# Active breakpoint cluster region-related protein (ABR), Macaca mulatta

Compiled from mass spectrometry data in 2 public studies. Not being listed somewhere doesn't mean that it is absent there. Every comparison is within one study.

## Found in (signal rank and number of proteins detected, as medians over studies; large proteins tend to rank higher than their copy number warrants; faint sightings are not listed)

- supramarginal gyrus; #1100 of 6200 (1 study)
- superior temporal gyrus; #1100 of 6000 (1 study)
- hypothalamus; #1200 of 6100 (1 study)
- frontal pole; #1300 of 6000 (1 study)
- dorsolateral prefrontal cortex; #610 of 1100 (1 study)
- hippocampus; #1600 of 5800 (1 study)
- femoral artery; #1600 of 3500 (1 study)
- adrenal gland; #2500 of 7100 (1 study)
- thymus; #2900 of 6800 (1 study)
- spleen; #2800 of 6400 (1 study)
- thyroid gland; #3100 of 5000 (1 study)
- ileocecum; #3200 of 5300 (1 study)
- duodenum; #3500 of 5900 (1 study)
- stomach; #3800 of 6600 (1 study)
- cecum; #4000 of 6500 (1 study)
- pituitary gland; #4300 of 7200 (1 study)
- lung; #4000 of 6200 (1 study)